## Conserved Oligomeric Golgi (COG) Component (cogc-3) in Caenorhabditis elegans

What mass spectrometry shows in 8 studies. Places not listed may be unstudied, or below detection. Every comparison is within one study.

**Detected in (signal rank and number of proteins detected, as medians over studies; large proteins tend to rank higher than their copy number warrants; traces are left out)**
• young adult; rank 2600 of 5200 (2 studies, 2100 to 3000)
• larva; rank 2300 of 3300 (1 study)
• whole animal; rank 3200 of 5500 (2 studies, 3000 to 3300)
• whole organism; rank 2800 of 4400 (2 studies, 2300 to 3400)

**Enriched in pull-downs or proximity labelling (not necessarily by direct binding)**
• Sip1 pull-down vs pre-immune serum control, at 20 °C — antiserum co-immunoprecipitations from lysate of mixed-stage Caenorhabditis elegans worms — 5x (n=3)
• Hsp16.2 pull-down vs pre-immune serum control, at 20 °C — antiserum co-immunoprecipitations from lysate of mixed-stage Caenorhabditis elegans worms — 6x (n=3)